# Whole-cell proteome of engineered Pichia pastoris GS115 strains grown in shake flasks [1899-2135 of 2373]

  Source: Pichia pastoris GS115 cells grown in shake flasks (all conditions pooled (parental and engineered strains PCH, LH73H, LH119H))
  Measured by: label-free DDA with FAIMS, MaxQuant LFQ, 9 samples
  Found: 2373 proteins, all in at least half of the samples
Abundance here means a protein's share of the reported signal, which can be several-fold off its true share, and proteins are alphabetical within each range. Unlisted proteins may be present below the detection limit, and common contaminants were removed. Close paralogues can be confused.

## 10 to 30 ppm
Gene	Description
AIM24	Altered inheritance of mitochondria protein 24, mitochondrial
ALG3	Dol-P-Man:Man(5)GlcNAc(2)-PP-Dol alpha-1,3-mannosyltransferase
CFD1	Cytosolic Fe-S cluster assembly factor CFD1
CLP1	mRNA cleavage and polyadenylation factor CLP1
COQ4	Ubiquinone biosynthesis protein COQ4, mitochondrial
EFM7	Protein N-terminal and lysine N-methyltransferase EFM7
FEN1	Flap endonuclease 1
MCM7	DNA replication licensing factor MCM7
MED17	Mediator of RNA polymerase II transcription subunit 17
MED5	Mediator of RNA polymerase II transcription subunit 5
PAN3	PAN2-PAN3 deadenylation complex subunit PAN3
PAS_c034_0031	Oxidoreductase-like domain-containing protein
PAS_c121_0002	Alpha-1,3/1,6-mannosyltransferase ALG2
PAS_c121_0012	Mac domain-containing protein
PAS_c121_0014	Large ribosomal subunit protein mL40
PAS_c131_0010	Transcription factor BYE1
PAS_chr1-1_0043	ATPase expression protein 2, mitochondrial
PAS_chr1-1_0074	Essential protein of the inner mitochondrial membrane, peripherally localized
PAS_chr1-1_0086	Co-chaperone for Hsp40p, anchored in the ER membrane
PAS_chr1-1_0116	Component of the conserved oligomeric Golgi complex (Cog1p through Cog8p)
PAS_chr1-1_0178	Cyclin
PAS_chr1-1_0179	Essential conserved nucleolar GTP-binding protein required for synthesis of 40S ribosomal subunits
PAS_chr1-1_0192	Mitochondrial ribosomal protein of the large subunit, has similarity to E. coli L2 ribosomal protein
PAS_chr1-1_0199	Nucleolar protein, component of the small subunit (SSU) processome containing the U3 snoRNA
PAS_chr1-1_0230	tRNA (guanine(9)-N1)-methyltransferase
PAS_chr1-1_0255	THO complex subunit 2
PAS_chr1-1_0275	Superoxide dismutase 1 copper chaperone
PAS_chr1-1_0280	Xylulokinase, converts D-xylulose and ATP to xylulose 5-phosphate and ADP
PAS_chr1-1_0297	Protein-serine/threonine kinase
PAS_chr1-1_0310	Uncharacterized protein
PAS_chr1-1_0314	Component of the GARP (Golgi-associated retrograde protein) complex
PAS_chr1-1_0340	Non-specific serine/threonine protein kinase
PAS_chr1-1_0399	RING-type domain-containing protein
PAS_chr1-1_0414	60S ribosomal subunit assembly/export protein LOC1
PAS_chr1-1_0421	SURF1-like protein
PAS_chr1-1_0442	Protein related to mammalian high mobility group proteins
PAS_chr1-1_0454	SaGa associated Factor 29kDa
PAS_chr1-3_0058	DUF3074 domain-containing protein
PAS_chr1-3_0067	Subunit of a Golgi membrane exchange factor (Ric1p-Rgp1p) that catalyzes nucleotide exchange on Ypt6
PAS_chr1-3_0088	ZW10 C-terminal helical domain-containing protein
PAS_chr1-3_0100	Phosphatidylinositol-4-kinase that functions in the Pkc1p protein kinase pathway
PAS_chr1-3_0105	COP9 signalosome complex subunit 5
PAS_chr1-3_0121	RRM domain-containing protein
PAS_chr1-3_0125	Member of the protein disulfide isomerase (PDI) family
PAS_chr1-3_0127	Uncharacterized protein
PAS_chr1-3_0150	E3 ubiquitin-protein ligase
PAS_chr1-3_0155	Putative RNA binding protein
PAS_chr1-3_0183	RNA-binding subunit of the mRNA cleavage and polyadenylation factor
PAS_chr1-3_0219	Cis-golgi GTPase-activating protein (GAP)
PAS_chr1-3_0220	NAD-dependent 5,10-methylenetetrahydrafolate dehydrogenase
PAS_chr1-3_0254	GTPase-activating protein for yeast Rab family members
PAS_chr1-3_0273	Putative cysteine synthase, localized to the mitochondrial outer membrane
PAS_chr1-3_0289	UBX domain-containing protein
PAS_chr1-3_0306	E3 ubiquitin-protein ligase PEP5
PAS_chr1-4_0008	MAP kinase
PAS_chr1-4_0009	Dihydrofolate synthetase
PAS_chr1-4_0011	Uncharacterized protein
PAS_chr1-4_0021	CBK1 kinase activator protein MOB2
PAS_chr1-4_0037	Alpha-1,2-mannosyltransferase
PAS_chr1-4_0050	Putative mannosyltransferase involved in protein glycosylation
PAS_chr1-4_0051	RNA-dependent ATPase RNA helicase (DEIH box)
PAS_chr1-4_0052	OTU domain-containing protein
PAS_chr1-4_0069	Protein kinase with similarity to mammalian phosphoinositide-dependent kinase 1 (PDK1)
PAS_chr1-4_0094	GTP-binding protein
PAS_chr1-4_0100	Enhancer of mRNA-decapping protein 3
PAS_chr1-4_0105	Involved in vesicular transport, mediates transport between an endosomal compartment and the golgi
PAS_chr1-4_0106	Arginine N-methyltransferase 2
PAS_chr1-4_0108	Exonuclease component of the nuclear exosome
PAS_chr1-4_0137	ANK_REP_REGION domain-containing protein
PAS_chr1-4_0139	Widely conserved NADPH oxidoreductase containing flavin mononucleotide (FMN)
PAS_chr1-4_0154	Protein that recognizes and binds damaged DNA in an ATP-dependent manner (With Rad7p)
PAS_chr1-4_0171	Mitochondrial ribosomal protein of the large subunit
PAS_chr1-4_0276	WD-repeat protein involved in ribosome biogenesis
PAS_chr1-4_0277	Nuclear protein that binds to and stabilizes the exoribonuclease Rat1p
PAS_chr1-4_0284	Protein involved in iron metabolism in mitochondria
PAS_chr1-4_0309	Subunit of the SWI/SNF chromatin remodeling complex
PAS_chr1-4_0310	Ubiquitin-like modifier-activating enzyme ATG7
PAS_chr1-4_0311	Protein SDA1
PAS_chr1-4_0328	Ribosomal RNA-processing protein 8
PAS_chr1-4_0329	5-hydroxyisourate hydrolase
PAS_chr1-4_0360	DNA helicase
PAS_chr1-4_0380	Phosphatidylinositol 4-kinase
PAS_chr1-4_0389	K Homology domain-containing protein
PAS_chr1-4_0407	Helix-loop-helix protein that binds the motif CACRTG
PAS_chr1-4_0419	Component of the mitotic exit network
PAS_chr1-4_0420	Mitochondrial protein, putative inner membrane transporter
PAS_chr1-4_0492	Transcriptional modulator
PAS_chr1-4_0524	Guanine deaminase
PAS_chr1-4_0660	Mitochondrial outer membrane protein IML2
PAS_chr1-4_0686	Small nuclear ribonucleoprotein-associated protein
PAS_chr2-1_0028	Putative kinase, suppressor of GTPase mutant, similar to bovine rhodopsin kinase
PAS_chr2-1_0031	TLDc domain-containing protein
PAS_chr2-1_0033	Protein URE2
PAS_chr2-1_0039	Exocyst complex component Sec8
PAS_chr2-1_0065	Chitin synthase
PAS_chr2-1_0076	Ubiquitin-like domain-containing protein
PAS_chr2-1_0095	Nucleosome remodeling factor that functions in regulation of transcription elongation
PAS_chr2-1_0114	Sterol regulatory element binding protein, induces transcription of sterol transport and biosyntheti
PAS_chr2-1_0126	Mitochondrial ribosomal protein of the large subunit
PAS_chr2-1_0161	Golgi SNAP receptor complex member 1
PAS_chr2-1_0178	Phosphoinositide 5-phosphatase
PAS_chr2-1_0204	Ribonuclease T(2)
PAS_chr2-1_0222	U3 snoRNP protein, component of the small (Ribosomal) subunit (SSU) processosome containing U3 snoRN
PAS_chr2-1_0231	Uncharacterized protein
PAS_chr2-1_0248	Catalytic subunit of Nem1p-Spo7p phosphatase holoenzyme
PAS_chr2-1_0258	Protein required for maturation of mitochondrial and cytosolic Fe/S proteins, localizes to the mitoc
PAS_chr2-1_0261	Activator of Chs3p (Chitin synthase III), recruits Chs3p to the bud neck via interaction with Bni4p
PAS_chr2-1_0284	Subunit of Elongator complex, which is required for modification of wobble nucleosides in tRNA
PAS_chr2-1_0299	Protein involved in proteasome-dependent catabolite degradation of fructose-1,6-bisphosphatase
PAS_chr2-1_0302	Histone deacetylase
PAS_chr2-1_0325	Uncharacterized protein
PAS_chr2-1_0378	Putative ATP-dependent RNA helicase of the DEAD-box family
PAS_chr2-1_0380	60S ribosomal export protein NMD3
PAS_chr2-1_0396	Methionine--tRNA ligase
PAS_chr2-1_0401	Protein that localizes to chromatin and has a role in regulation of histone gene expression
PAS_chr2-1_0417	Transmembrane protein subunit of the glycosylphosphatidylinositol transamidase complex
PAS_chr2-1_0509	TYR_PHOSPHATASE_2 domain-containing protein
PAS_chr2-1_0535	Protein of the mitochondrial outer surface
PAS_chr2-1_0606	Nucleolar protein, specifically associated with the U3 snoRNA
PAS_chr2-1_0619	Subunit of heteropentameric Replication factor C (RF-C)
PAS_chr2-1_0621	Mitochondrial ribosomal protein of the large subunit
PAS_chr2-1_0636	Signal recognition particle receptor subunit beta
PAS_chr2-1_0641	Autophagy-related protein 1
PAS_chr2-1_0646	RRM domain-containing protein
PAS_chr2-1_0667	Protein involved in negative regulation of transcription of iron regulon
PAS_chr2-1_0682	TMF_TATA_bd domain-containing protein
PAS_chr2-1_0757	Zinc cluster transcriptional activator
PAS_chr2-1_0816	Cleavage and polyadenylation specificity factor subunit 2
PAS_chr2-1_0861	Uncharacterized protein
PAS_chr2-2_0034	4-nitrophenylphosphatase
PAS_chr2-2_0038	Putative serine/threonine protein kinase
PAS_chr2-2_0040	Cell-cycle checkpoint serine-threonine kinase
PAS_chr2-2_0075	p-aminobenzoic acid synthase
PAS_chr2-2_0080	Mitochondrial cell death effector that translocates to the nucleus in response to apoptotic stimul
PAS_chr2-2_0084	Alkaline phosphatase
PAS_chr2-2_0095	Rho GTPase activating protein (RhoGAP)
PAS_chr2-2_0103	Serine-threonine protein kinase that is part of a glucose-sensing system
PAS_chr2-2_0125	Subunit of a Golgi mannosyltransferase complex that also contains Anp1p, Mnn9p, Mnn10p, and Hoc1p
PAS_chr2-2_0233	Protein arginine methyltransferase NDUFAF7
PAS_chr2-2_0241	Mitochondrial ribosomal protein of the large subunit
PAS_chr2-2_0247	Casein kinase II subunit beta
PAS_chr2-2_0264	ATP-binding protein that is a subunit of the HOPS complex and the CORVET tethering complex
PAS_chr2-2_0277	ThiF domain-containing protein
PAS_chr2-2_0295	Transcription initiation factor TFIID subunit 2
PAS_chr2-2_0307	Cytokin_check_N domain-containing protein
PAS_chr2-2_0332	Protein kinase involved in the response to oxidative and osmotic stress
PAS_chr2-2_0359	Nicotinamide riboside kinase
PAS_chr2-2_0372	Mitochondrial intermembrane space protein that functions in mitochondrial copper homeostasis
PAS_chr2-2_0393	Tyrosine-protein phosphatase domain-containing protein
PAS_chr2-2_0439	AB hydrolase-1 domain-containing protein
PAS_chr2-2_0443	Protein that recognizes and binds damaged DNA in an ATP-dependent manner (With Rad16p)
PAS_chr2-2_0444	U1 snRNP protein involved in splicing, contains multiple tetriatricopeptide repeats
PAS_chr2-2_0459	Protein kinase domain-containing protein
PAS_chr3_0017	F420_oxidored domain-containing protein
PAS_chr3_0079	AP complex subunit beta
PAS_chr3_0114	CIA30 domain-containing protein
PAS_chr3_0117	Ubiquitin-specific protease that removes ubiquitin from ubiquitinated proteins, cleaves at the C ter
PAS_chr3_0120	Protein BIG1
PAS_chr3_0123	Assembly factor CBP4
PAS_chr3_0195	Serine/threonine protein kinase
PAS_chr3_0203	Guanine nucleotide exchange factor
PAS_chr3_0241	Plasma membrane associated protein phosphatase involved in the general stress response
PAS_chr3_0269	Sorting nexin MVP1
PAS_chr3_0303	Aspartic protease, attached to the plasma membrane via a glycosylphosphatidylinositol (GPI) anchor
PAS_chr3_0313	Component of the RAM signaling network
PAS_chr3_0385	3-to-5 phosphorolytic exoribonuclease that is a subunit of the exosome
PAS_chr3_0438	Member of the PUF protein family, which is defined by the presence of Pumilio homology domains
PAS_chr3_0468	Mitochondrial inner membrane protease ATP23
PAS_chr3_0485	Cytoplasmic protein required for cytoplasm to vacuole targeting of proteins
PAS_chr3_0489	High affinity sulfate permease
PAS_chr3_0522	AB hydrolase-1 domain-containing protein
PAS_chr3_0526	Histone chaperone RTT106
PAS_chr3_0589	Component of yeast cortical actin cytoskeleton
PAS_chr3_0591	Asparaginase
PAS_chr3_0605	Ubiquitinyl hydrolase 1
PAS_chr3_0656	GTPase activating factor for Rsr1p/Bud1p required for both axial and bipolar budding patterns
PAS_chr3_0683	Essential nucleolar protein that is a component of the SSU (Small subunit) processome
PAS_chr3_0688	E2-like enzyme involved in autophagy and the cytoplasm-to-vacuole targeting (Cvt) pathway
PAS_chr3_0733	Component of serine palmitoyltransferase
PAS_chr3_0789	Ribose methyltransferase
PAS_chr3_0792	Mitochondrial external NADH dehydrogenase, a type II NAD(P)H:quinone oxidoreductase
PAS_chr3_0801	Cytoplasmic GTPase-activating protein for Ypt/Rab transport GTPases Ypt6p, Ypt31p and Sec4p
PAS_chr3_0818	ATP-dependent RNA helicase of the DEAD box family
PAS_chr3_0846	5-3 exoribonuclease
PAS_chr3_0853	Ubiquitin carboxyl-terminal hydrolase
PAS_chr3_0953	Vacuolar membrane protease
PAS_chr3_1018	Resident protein of the ER membrane that plays a central role in ER-associated protein degradation
PAS_chr3_1023	Uncharacterized protein
PAS_chr3_1039	Nuclear pore complex protein Nup85
PAS_chr3_1064	Protein with putative serine active lipase domain
PAS_chr3_1067	Protein involved in rRNA processing
PAS_chr3_1070	Nuclear pore complex protein
PAS_chr3_1091	Protein kinase implicated in activation of the plasma membrane H(+)-ATPase Pma1p
PAS_chr3_1097	Phosphoesterase involved in downregulation of the unfolded protein response
PAS_chr3_1146	Vacuolar protein sorting-associated protein 29
PAS_chr3_1170	Uncharacterized protein
PAS_chr3_1259	GOLD domain-containing protein
PAS_chr4_0062	Vacuolar membrane protein
PAS_chr4_0074	Vacuolar protein sorting protein
PAS_chr4_0085	Serine/threonine-protein phosphatase 2A activator
PAS_chr4_0122	Probable transporter, member of the Ca2+-binding subfamily of the mitochondrial carrier family
PAS_chr4_0127	RNAase III
PAS_chr4_0282	Microtubule-associated protein (MAP) of the XMAP215/Dis1 family
PAS_chr4_0347	Peroxisomal adenine nucleotide transporter
PAS_chr4_0356	Adenylate cyclase, required for cAMP production and cAMP-dependent protein kinase signaling
PAS_chr4_0376	Subunit of both the NuA4 histone H4 acetyltransferase complex and the SWR1 complex
PAS_chr4_0430	Endosomal protein that regulates cell polarity, controls polarized growth
PAS_chr4_0442	Subunit of the heme-activated, glucose-repressed Hap2p/3p/4p/5p CCAAT-binding complex
PAS_chr4_0476	Ribosomal protein lysine methyltransferase
PAS_chr4_0546	Putative metalloprotease
PAS_chr4_0553	F-box domain-containing protein
PAS_chr4_0558	Elongator complex protein 5
PAS_chr4_0616	RanBD1 domain-containing protein
PAS_chr4_0634	Transcription cofactor, forms complexes with DNA-binding proteins Swi4p and Mbp1p
PAS_chr4_0689	SET-domain lysine-N-methyltransferase
PAS_chr4_0691	Putative lipoate-protein ligase A
PAS_chr4_0728	Essential nucleolar protein, putative DEAD-box RNA helicase
PAS_chr4_0744	Mitochondrial inner membrane protein required for assembly of the cytochrome c oxidase complex
PAS_chr4_0751	DNA helicase
PAS_chr4_0765	ER membrane protein complex subunit 2
PAS_chr4_0772	Subunit of the Cop9 signalosome
PAS_chr4_0778	Subunit of Elongator complex, which is required for modification of wobble nucleosides in tRNA
PAS_chr4_0812	Protein serine/threonine/tyrosine (Dual-specificity) kinase
PAS_chr4_0841	VHS domain-containing protein
PAS_chr4_0849	WD_REPEATS_REGION domain-containing protein
PAS_chr4_0859	Mitochondrial inner membrane half-type ATP-binding cassette (ABC) transporter
PAS_chr4_0861	F-box protein involved in recycling plasma membrane proteins internalized by endocytosis
PAS_chr4_0868	Acetylated, cis-golgi localized protein involved in ER to Golgi transport
PAS_chr4_0885	RNA polymerase II-associated protein
PAS_chr4_0916	Component of oligomeric Golgi complex 3
PAS_chr4_0936	Uncharacterized protein
PAS_chr4_0966	ATP-dependent RNA helicase DBP9
PAS_chr4_0973	CTLH domain-containing protein
PAS_FragB_0005	Ino eighty subunit 1
PAS_FragB_0027	AP-3 complex subunit delta
PSD1	Phosphatidylserine decarboxylase proenzyme 1, mitochondrial
TRM82	tRNA (guanine-N(7)-)-methyltransferase non-catalytic subunit TRM82